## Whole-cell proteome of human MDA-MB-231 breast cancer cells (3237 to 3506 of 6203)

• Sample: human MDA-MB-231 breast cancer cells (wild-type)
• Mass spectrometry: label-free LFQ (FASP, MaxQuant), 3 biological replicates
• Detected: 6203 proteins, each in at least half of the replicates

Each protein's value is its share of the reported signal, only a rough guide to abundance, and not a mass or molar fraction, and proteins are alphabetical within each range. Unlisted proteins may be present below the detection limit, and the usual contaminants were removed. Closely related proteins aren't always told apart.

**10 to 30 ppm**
gene name	protein id	name
AATF	Q9NY61	Protein AATF
ABCB7	O75027	Iron-sulfur clusters transporter ABCB7, mitochondrial
ABI2	Q9NYB9	Abl interactor 2
ABLIM1	O14639	Actin-binding LIM protein 1
ABT1	Q9ULW3	Activator of basal transcription 1
ABTB2	Q8N961	Ankyrin repeat and BTB/POZ domain-containing protein 2
ADD3	Q9UEY8	Gamma-adducin
ADI1	Q9BV57	Acireductone dioxygenase
AFAP1	Q8N556	Actin filament-associated protein 1
AFAP1L2	Q8N4X5	Actin filament-associated protein 1-like 2
AFF4	Q9UHB7	AF4/FMR2 family member 4
AGPAT1	Q99943	1-acyl-sn-glycerol-3-phosphate acyltransferase alpha
AKAP17A	Q02040	A-kinase anchor protein 17A
ANAPC2	Q9UJX6	Anaphase-promoting complex subunit 2
ANKRD13A	Q8IZ07	Ankyrin repeat domain-containing protein 13A
ARFIP2	P53365	Arfaptin-2
ARHGAP29	Q52LW3	Rho GTPase-activating protein 29
ARHGEF12	Q9NZN5	Rho guanine nucleotide exchange factor 12
ARHGEF28	Q8N1W1	Rho guanine nucleotide exchange factor 28
ARIH2	O95376	E3 ubiquitin-protein ligase ARIH2
ATM	Q13315	Serine-protein kinase ATM
ATP13A3	Q9H7F0	Polyamine-transporting ATPase 13A3
ATP6V0A2	Q9Y487	V-type proton ATPase 116 kDa subunit a 2
ATRIP	Q8WXE1	ATR-interacting protein
AUP1	Q9Y679	Lipid droplet-regulating VLDL assembly factor AUP1
BARGIN/SH3BP1	Q6ZT62	Bargin
BCAM	P50895	Basal cell adhesion molecule
BCAR1	P56945	Breast cancer anti-estrogen resistance protein 1
BIN3	Q9NQY0	Bridging integrator 3
BIRC2	Q13490	Baculoviral IAP repeat-containing protein 2
BLM	P54132	RecQ-like DNA helicase BLM
BMP2K	Q9NSY1	BMP-2-inducible protein kinase
BRAT1	Q6PJG6	Integrator complex assembly factor BRAT1
BST2	Q10589	Bone marrow stromal antigen 2
CBX4	O00257	E3 SUMO-protein ligase CBX4
CC2D1B	Q5T0F9	Coiled-coil and C2 domain-containing protein 1B
CCDC127	Q96BQ5	Coiled-coil domain-containing protein 127
CCNA2	P20248	Cyclin-A2
CD58	P19256	Lymphocyte function-associated antigen 3
CD99L2	Q8TCZ2	CD99 antigen-like protein 2
CDC123	O75794	Translation initiation factor eIF2 assembly protein
CDK9	P50750	Cyclin-dependent kinase 9
CEP41	Q9BYV8	Centrosomal protein of 41 kDa
CEP97	Q8IW35	Centrosomal protein of 97 kDa
CFAP20	Q9Y6A4	Cilia- and flagella-associated protein 20
CFAP97	Q9P2B7	Cilia- and flagella-associated protein 97
CHMP2B	Q9UQN3	Charged multivesicular body protein 2b
CLDND1	D6RC11	Claudin domain-containing protein 1
CLIP2	Q9UDT6	CAP-Gly domain-containing linker protein 2
CMSS1	Q9BQ75	Protein CMSS1
COG7	P83436	Conserved oligomeric Golgi complex subunit 7
COL4A2	P08572	Collagen alpha-2(IV) chain
COMMD8	Q9NX08	COMM domain-containing protein 8
COPS7B	Q9H9Q2	COP9 signalosome complex subunit 7b
COX11	Q9Y6N1	Cytochrome c oxidase assembly protein COX11, mitochondrial
CPSF2	Q9P2I0	Cleavage and polyadenylation specificity factor subunit 2
CSNK1A1/CSNK1A1L	P48729	Casein kinase I isoform alpha
CTSL	P07711	Procathepsin L
CTSS	P25774	Cathepsin S
CTTNBP2NL	Q9P2B4	CTTNBP2 N-terminal-like protein
CUL7	Q14999	Cullin-7
CUX1	Q13948	Protein CASP
CXorf38	Q8TB03	Uncharacterized protein CXorf38
DAXX	Q9UER7	Death domain-associated protein 6
DCAF13	Q9NV06	DDB1- and CUL4-associated factor 13
DCAF7	P61962	DDB1- and CUL4-associated factor 7
DCBLD2	Q96PD2	Discoidin, CUB and LCCL domain-containing protein 2
DENND4C	Q5VZ89	DENN domain-containing protein 4C
DHX38	Q92620	Pre-mRNA-splicing factor ATP-dependent RNA helicase PRP16
DNAJB12	Q9NXW2	DnaJ homolog subfamily B member 12
DOCK4	Q8N1I0	Dedicator of cytokinesis protein 4
EDC3	Q96F86	Enhancer of mRNA-decapping protein 3
EIF1AD	Q8N9N8	Probable RNA-binding protein EIF1AD
EIF2D	P41214	Eukaryotic translation initiation factor 2D
ELMOD2	Q8IZ81	ELMO domain-containing protein 2
ELP2	Q6IA86	Elongator complex protein 2
EMC3	Q9P0I2	ER membrane protein complex subunit 3
EMC6	Q9BV81	ER membrane protein complex subunit 6
ENAH	Q8N8S7	Protein enabled homolog
ERAL1	O75616	GTPase Era, mitochondrial
ERCC2	P18074	General transcription and DNA repair factor IIH helicase subunit XPD
ETFDH	Q16134	Electron transfer flavoprotein-ubiquinone oxidoreductase, mitochondrial
EXOSC5	Q9NQT4	Exosome complex component RRP46
EXOSC8	Q96B26	Exosome complex component RRP43
EXOSC9	Q06265	Exosome complex component RRP45
FAM120B	Q96EK7	Constitutive coactivator of peroxisome proliferator-activated receptor gamma
FAM120C	Q9NX05	Constitutive coactivator of PPAR-gamma-like protein 2
FAM98A	Q8NCA5	Protein FAM98A
FBXO3	Q9UK99	F-box only protein 3
FCHO2	Q0JRZ9	F-BAR domain only protein 2
FHIP2A	Q5W0V3	FHF complex subunit HOOK interacting protein 2A
FHL3	Q13643	Four and a half LIM domains protein 3
FMR1	Q06787	Fragile X messenger ribonucleoprotein 1
FUT8	Q9BYC5	Alpha-(1,6)-fucosyltransferase
GATAD2B	Q8WXI9	Transcriptional repressor p66-beta
GID8	Q9NWU2	Glucose-induced degradation protein 8 homolog
GIT1	Q9Y2X7	ARF GTPase-activating protein GIT1
GNAO1	P09471	Guanine nucleotide-binding protein G(o) subunit alpha
GNAQ	P50148	Guanine nucleotide-binding protein G(q) subunit alpha
GPATCH8	Q9UKJ3	G patch domain-containing protein 8
GPKOW	Q92917	G-patch domain and KOW motifs-containing protein
GPR89A/GPR89B	B7ZAQ6	Golgi pH regulator A
GPRC5A	Q8NFJ5	Retinoic acid-induced protein 3
GTF3C4	Q9UKN8	General transcription factor 3C polypeptide 4
HDHD3	Q9BSH5	Haloacid dehalogenase-like hydrolase domain-containing protein 3
HEATR3	Q7Z4Q2	HEAT repeat-containing protein 3
HELLS	Q9NRZ9	Lymphoid-specific helicase
HEXA	P06865	Beta-hexosaminidase subunit alpha
HMCES	Q96FZ2	Abasic site processing protein HMCES
HNMT	P50135	Histamine N-methyltransferase
HPF1	Q9NWY4	Histone PARylation factor 1
HS1BP3	Q53T59	HCLS1-binding protein 3
IAH1	Q2TAA2	Isoamyl acetate-hydrolyzing esterase 1 homolog
IDH2	P48735	Isocitrate dehydrogenase [NADP], mitochondrial
IFIT1	P09914	Antiviral innate immune response effector IFIT1
IKBKB	O14920	Inhibitor of nuclear factor kappa-B kinase subunit beta
INPP1	P49441	Inositol polyphosphate 1-phosphatase
INPPL1	O15357	Phosphatidylinositol 3,4,5-trisphosphate 5-phosphatase 2
IRF2BP1	Q8IU81	Interferon regulatory factor 2-binding protein 1
IRF2BP2	Q7Z5L9	Interferon regulatory factor 2-binding protein 2
IRF2BPL	Q9H1B7	Probable E3 ubiquitin-protein ligase IRF2BPL
ITSN1	Q15811	Intersectin-1
JAGN1	Q8N5M9	Protein jagunal homolog 1
KANSL3	Q9P2N6	KAT8 regulatory NSL complex subunit 3
KIF22	Q14807	Kinesin-like protein KIF22
KNTC1	P50748	Kinetochore-associated protein 1
LAMB1	P07942	Laminin subunit beta-1
LAMTOR4	Q0VGL1	Ragulator complex protein LAMTOR4
LARP4	Q71RC2	La-related protein 4
LGMN	Q99538	Legumain
LRCH3	Q96II8	DISP complex protein LRCH3
LRRC8A	Q8IWT6	Volume-regulated anion channel subunit LRRC8A
LTV1	Q96GA3	Protein LTV1 homolog
LZIC	Q8WZA0	Protein LZIC
MAP2K4	P45985	Dual specificity mitogen-activated protein kinase kinase 4
MAP3K20	Q9NYL2	Mitogen-activated protein kinase kinase kinase 20
MAP9	Q49MG5	Microtubule-associated protein 9
MARCHF5	Q9NX47	E3 ubiquitin-protein ligase MARCHF5
MASTL	Q96GX5	Serine/threonine-protein kinase greatwall
MAX	P61244	Protein max
MCAT	Q8IVS2	Malonyl-CoA-acyl carrier protein transacylase, mitochondrial
METTL3	Q86U44	N(6)-adenosine-methyltransferase catalytic subunit METTL3
MGAT2	Q10469	Alpha-1,6-mannosyl-glycoprotein 2-beta-N-acetylglucosaminyltransferase
MID1	O15344	E3 ubiquitin-protein ligase Midline-1
MKKS	Q9HB66	Alternative protein MKKS
MORF4L1	Q9UBU8	Mortality factor 4-like protein 1
MRPL18	Q9H0U6	Large ribosomal subunit protein uL18m
MRPL24	Q96A35	Large ribosomal subunit protein uL24m
MRPL28	Q13084	Large ribosomal subunit protein bL28m
MRPL40	Q9NQ50	Large ribosomal subunit protein mL40
MRPL48	Q96GC5	Large ribosomal subunit protein mL48
MRPL58	Q14197	Large ribosomal subunit protein mL62
MRPL9	Q9BYD2	Large ribosomal subunit protein bL9m
MRPS15	P82914	Small ribosomal subunit protein uS15m
MRPS33	Q9Y291	Small ribosomal subunit protein mS33
MRPS6	P82932	Small ribosomal subunit protein bS6m
MTM1	Q13496	Myotubularin
NBN	O60934	Nibrin
NCAPG2	Q86XI2	Condensin-2 complex subunit G2
NCBP2	P52298	Nuclear cap-binding protein subunit 2
NDUFA3	O95167	NADH dehydrogenase [ubiquinone] 1 alpha subcomplex subunit 3
NDUFB3	O43676	NADH dehydrogenase [ubiquinone] 1 beta subcomplex subunit 3
NECAP2	Q9NVZ3	Adaptin ear-binding coat-associated protein 2
NISCH	Q9Y2I1	Nischarin
NTMT1	Q9BV86	N-terminal Xaa-Pro-Lys N-methyltransferase 1
NUB1	Q9Y5A7	NEDD8 ultimate buster 1
OARD1	Q9Y530	ADP-ribose glycohydrolase OARD1
OPLAH	O14841	5-oxoprolinase
OSTC	Q9NRP0	Oligosaccharyltransferase complex subunit OSTC
OTUD4	Q01804	OTU domain-containing protein 4
OVCA2	Q8WZ82	Esterase OVCA2
PAWR	Q96IZ0	PRKC apoptosis WT1 regulator protein
PBRM1	Q86U86	Protein polybromo-1
PCYT2	Q99447	Ethanolamine-phosphate cytidylyltransferase
PDCD2L	Q9BRP1	Programmed cell death protein 2-like
PDF	Q9HBH1	Peptide deformylase, mitochondrial
PDPK1/PDPK2P	O15530	3-phosphoinositide-dependent protein kinase 1
PEX14	O75381	Peroxisomal membrane protein PEX14
PIGK	Q92643	GPI-anchor transamidase
PIK3C3	Q8NEB9	Phosphatidylinositol 3-kinase catalytic subunit type 3
PIP4K2A	P48426	Phosphatidylinositol 5-phosphate 4-kinase type-2 alpha
PIP4P1	Q86T03	Type 1 phosphatidylinositol 4,5-bisphosphate 4-phosphatase
PLAT	P00750	Tissue-type plasminogen activator
PLEKHA5	Q9HAU0	Pleckstrin homology domain-containing family A member 5
PLS1	Q14651	Plastin-1
PPIG	Q13427	Peptidyl-prolyl cis-trans isomerase G
PPM1B	O75688	Protein phosphatase 1B
PPOX	P50336	Protoporphyrinogen oxidase
PPP1R10	Q96QC0	Serine/threonine-protein phosphatase 1 regulatory subunit 10
PPP3R1	P63098	Calcineurin subunit B type 1
PPP4R2	Q9NY27	Serine/threonine-protein phosphatase 4 regulatory subunit 2
PRIM2	P49643	DNA primase large subunit
PRKAB1	Q9Y478	5'-AMP-activated protein kinase subunit beta-1
PRXL2B	Q8TBF2	Prostamide/prostaglandin F synthase
PTDSS2	Q9BVG9	Phosphatidylserine synthase 2
PYM1	Q9BRP8	Partner of Y14 and mago
RABEPK	Q7Z6M1	Rab9 effector protein with kelch motifs
RBBP9	O75884	Serine hydrolase RBBP9
RBM22	Q9NW64	Pre-mRNA-splicing factor RBM22
RCL1	Q9Y2P8	RNA 3'-terminal phosphate cyclase-like protein
RDH13	Q8NBN7	Retinol dehydrogenase 13
REEP4	Q9H6H4	Receptor expression-enhancing protein 4
RELB	Q01201	Transcription factor RelB
RICTOR	Q6R327	Rapamycin-insensitive companion of mTOR
RIDA	P52758	2-iminobutanoate/2-iminopropanoate deaminase
RIGI	O95786	Antiviral innate immune response receptor RIG-I
RNF181	Q9P0P0	E3 ubiquitin-protein ligase RNF181
RPF1	Q9H9Y2	Ribosome production factor 1
RPIA	P49247	Ribose-5-phosphate isomerase
RPP40	O75818	Ribonuclease P protein subunit p40
RPS6KA4	O75676	Ribosomal protein S6 kinase alpha-4
RSL24D1	Q9UHA3	Probable ribosome biogenesis protein RLP24
RUFY2	Q8WXA3	RUN and FYVE domain-containing protein 2
SAMD9	Q5K651	Sterile alpha motif domain-containing protein 9
SCAF4	O95104	SR-related and CTD-associated factor 4
SCO1	O75880	Protein SCO1 homolog, mitochondrial
SCYL2	Q6P3W7	SCY1-like protein 2
SERINC3	Q13530	Serine incorporator 3
SH3BP4	Q9P0V3	SH3 domain-binding protein 4
SHPK	Q9UHJ6	Sedoheptulokinase
SIPA1	Q96FS4	Signal-induced proliferation-associated protein 1
SLC12A2	P55011	Solute carrier family 12 member 2
SLC12A9	Q9BXP2	Solute carrier family 12 member 9
SLC2A3/SLC2A14	P11169	Solute carrier family 2, facilitated glucose transporter member 3
SLC30A1	Q9Y6M5	Proton-coupled zinc antiporter SLC30A1
SLC33A1	O00400	Acetyl-coenzyme A transporter 1
SLC35E1	Q96K37	Solute carrier family 35 member E1
SMARCD2	Q92925	SWI/SNF-related matrix-associated actin-dependent regulator of chromatin subfamily D member 2
SMCR8	Q8TEV9	Guanine nucleotide exchange protein SMCR8
SMG8	Q8ND04	Nonsense-mediated mRNA decay factor SMG8
SMN1	Q16637	Survival motor neuron protein
SMTN	P53814	Smoothelin
SNAPIN	O95295	SNARE-associated protein Snapin
SNX15	Q9NRS6	Sorting nexin-15
SNX4	O95219	Sorting nexin-4
SNX5	Q9Y5X3	Sorting nexin-5
SPG7	Q9UQ90	Mitochondrial inner membrane m-AAA protease component paraplegin
SPRYD7	Q5W111	SPRY domain-containing protein 7
SSH3	Q8TE77	Protein phosphatase Slingshot homolog 3
STAM2	O75886	Signal transducing adapter molecule 2
STBD1	O95210	Starch-binding domain-containing protein 1
STK26	Q9P289	Serine/threonine-protein kinase 26
STX8	Q9UNK0	Syntaxin-8
SUGP1	Q8IWZ8	SURP and G-patch domain-containing protein 1
SUPT4H1	P63272	Transcription elongation factor SPT4
SURF6	O75683	Surfeit locus protein 6
TAOK1	Q7L7X3	Serine/threonine-protein kinase TAO1
TGFB1I1	O43294	Transforming growth factor beta-1-induced transcript 1 protein
THOC7	Q6I9Y2	THO complex subunit 7
TMEM59	Q9BXS4	Transmembrane protein 59
TMEM65	Q6PI78	Transmembrane protein 65
TNFRSF10B	O14763	Tumor necrosis factor receptor superfamily member 10B
TOM1L1	O75674	TOM1-like protein 1
TONSL	Q96HA7	Tonsoku-like protein
TRMT11	Q7Z4G4	tRNA (guanine(10)-N(2))-methyltransferase TRMT11
TTC9C	Q8N5M4	Tetratricopeptide repeat protein 9C
UBE2T	Q9NPD8	Ubiquitin-conjugating enzyme E2 T
UBL4A	P11441	Ubiquitin-like protein 4A
UBXN6	Q9BZV1	UBX domain-containing protein 6
UTP3	Q9NQZ2	Something about silencing protein 10
UTP6	Q9NYH9	U3 small nucleolar RNA-associated protein 6 homolog
VPS4A	Q9UN37	Vacuolar protein sorting-associated protein 4A
WDFY1	Q8IWB7	WD repeat and FYVE domain-containing protein 1
WDR5	P61964	WD repeat-containing protein 5
WDR62	O43379	WD repeat-containing protein 62
XPO6	Q96QU8	Exportin-6
ZC3H11A	O75152	Zinc finger CCCH domain-containing protein 11A
ZC3H18	Q86VM9	Zinc finger CCCH domain-containing protein 18
ZC3H4	Q9UPT8	Zinc finger CCCH domain-containing protein 4
ZFAND1	Q8TCF1	AN1-type zinc finger protein 1